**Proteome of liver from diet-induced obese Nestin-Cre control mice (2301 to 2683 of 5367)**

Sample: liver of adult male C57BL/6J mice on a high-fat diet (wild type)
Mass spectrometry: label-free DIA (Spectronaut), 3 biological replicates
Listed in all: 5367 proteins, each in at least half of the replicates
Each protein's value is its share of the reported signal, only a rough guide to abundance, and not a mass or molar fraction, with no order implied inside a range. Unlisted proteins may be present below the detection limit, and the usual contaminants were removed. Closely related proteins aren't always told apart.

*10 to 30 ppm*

Aasdhppt
Abcb10
Abcb8
Abhd15
Abhd16a
Ablim3
Acbd3
Acin1
Acot9
Actr1b
Afdn
Agk
Agrn
Akr1b1
Alas1
Alg10b
Amy1
Angptl3
Arfgap2
Arhgef1
Arih1
Arrb2
Art4
Ascc1
Aspa
Aspscr1
Atp5if1
Atp6v1b2
Atxn2
Bles03
Brcc3
C8g
Ca8
Cab39l
Capn1
Caprin1
Cars2
Cask
Casp6
Cavin1
Ccdc51
Cd2ap
Cd47
Cdc37
Cdc42bpb
Cdc5l
Cdkal1
Cdo1
Cdv3
Cebpzos
Cers2
Cert1
Chpt1
Ciao1
Cisd2
Clip1
Col14a1
Commd5
Cops5
Cops8
Coq5
Cpq
Crip1
Cryl1
Cryzl1
Csnk1a1
Ctcf
Ctdsp1
Ctps2
Ctsl
Cyld
Cyp17a1
Cyp2a12
Cyp2a22
Cyp4f14
Dab2
Dcaf8
Dctn6
Ddx42
Ddx46
Ddx6
Dek
Denr
Derl2
Dhrsx
Dhx36
Dnaja2
Dnajc13
Dnajc2
Dnajc7
Drg2
Dsg2
Dtd2
Dym
Dync1i1
Dync1li1
Ecsit
Efl1
Efr3b
Ehd2
Eif2b5
Eif2d
Eif4a3
Eif4e3
Eif4ebp2
Eipr1
Elac2
Elp2
Emc3
Emc4
Enpp4
Epb41l5
Evi5l
Exoc1
Exosc9
Extl2
F11r
Faah
Fam98c
Fbxo3
Fbxo6
Fmo4
Fnta
Foxred1
Frg1
Fscn1
Gak
Ganc
Gapvd1
Gatd1
Gbf1
Gde1
Gid8
Git2
Gmppa
Gnpat
Gns
Golim4
Gopc
Gpx3
Gpx4
Grb7
Gtpbp1
Hcls1
Hdac3
Hebp1
Hlcs
Hras
Htra2
Ighg3
Iigp1
Impdh2
Ints3
Ipo4
Iqgap2
Irak4
Isca2
Iscu
Itch
Itgb1
Itm2b
Ivns1abp
Kif21a
Krt20
Larp7
Ldah
Lnpep
Lpgat1
Lrba
Lsm8
Lsr
Macf1
Magix
Map1s
Mapda
Mapre2
Marchf5
Masp2
Mat2b
Mcrip2
Mcts1
Mcu
Mesd
Mfn1
Mindy2
Mocs3
Mprip
Mrpl22
Mrpl27
Mrpl33
Mrpl44
Mrps12
Mrps23
Mrps24
Msi2
Msrb2
Mtap
Mtnd4
Mtx1
Mybbp1a
Mybpc2
Myh14
Naa30
Naa50
Nanp
Nans
Nbas
Ncstn
Ndufaf1
Ndufv3
Ngly1
Nkiras2
Nop58
Nqo1
Nudc
Nudt10/Nudt11
Nudt2
Numa1
Nup210
Orm1
Osbpl8
Osbpl9
Otud4
Oxnad1
Oxsr1
Palmd
Pank3
Parp1
Parp9
Parva
Pcmtd1
Pcolce
Pdap1
Pds5b
Pex1
Pex3
Phka1
Pid1
Pigk
Pigt
Pik3c2a
Plaa
Plbd2
Plod1
Plpp6
Pnpla8
Poglut3
Poldip3
Polr2b
Ppip5k2
Ppp1ca
Ppp1cb
Ppp2r2a
Ppp6r1
Ppp6r3
Ppwd1
Prepl
Prkab1
Prkag1
Proc
Prorsd1
Prpf6
Psmb9
Psme3
Psme4
Ptcd2
Ptrh2
Pxmp4
Pxn
Pygb
Pym1
Qki
Qrich1
Rab5c
Rab8a
Rab9a
Raph1
Raver1
Rbbp9
Rbm12
Rbm15
Rbm8a
Rbp1
Rdh14
Retsat
Rexo2
Rmc1
Rnaset2a/Rnaset2b
Rnf114
Rnf14
Rprd1b
Rps6ka1
Rsl1d1
Ruvbl2
Sacs
Saraf
Scamp3
Sdr39u1
Serpinb9
Serpind1
Sf3b2
Sgpl1
Sh3bgrl2
Shc1
Slc25a21
Slc29a1
Slc35b1
Slc35e1
Slc4a4
Slc6a12
Slco1a4
Slmap
Smarca2
Snap47
Snrpd2
Snta1
Sntb2
Snx15
Snx18
Snx4
Spg21
Spta1
Srp72
Ssbp1
Ssr3
St3gal1
St6gal1
Stab2
Stambp
Stat5b
Stoml2
Surf1
Sypl1
Tapt1
Tatdn1
Tceal5
Tcf25
Tfr2
Thop1
Thtpa
Timm29
Timm50
Tjp1
Tmem120a
Tmem167a
Tmem201
Tmem9b
Tmx3
Tnxb
Tor1a
Tor1aip1
Trip12
Trip4
Tsfm
Tsn
Uap1l1
Uba2
Ube2g2
Ube2i
Uchl3
Uchl5
Ugt3a2
Uqcc6
Usp4
Usp7
Vars2
Vasp
Vps13c
Vps18
Vps26b
Vps36
Wars2
Washc4
Wasl
Wdr11
Wdr45
Xrcc5
Yars2
Zc3hav1
Zfand1
Znf207
Znf592
Zw10